Bos taurus HSBP1 – Heat shock factor-binding protein 1

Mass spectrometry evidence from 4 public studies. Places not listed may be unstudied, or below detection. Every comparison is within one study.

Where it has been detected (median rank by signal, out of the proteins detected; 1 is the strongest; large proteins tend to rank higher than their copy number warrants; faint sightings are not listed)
  testis [no. 1800 of 4400 (1 study)]
  blastocyst [no. 1300 of 2000 (1 study)]
  arcuate nucleus [no. 2400 of 4300 (1 study)]

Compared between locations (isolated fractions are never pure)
  outer cortex region 1 vs outer cortex region 2 — insoluble fraction of lens cortex fiber cells from bovine lenses — 3× higher (n=4)
  outer cortex region 1 vs outer cortex region 2 — soluble fraction of lens cortex fiber cells from bovine lenses — 3.5× higher (n=4)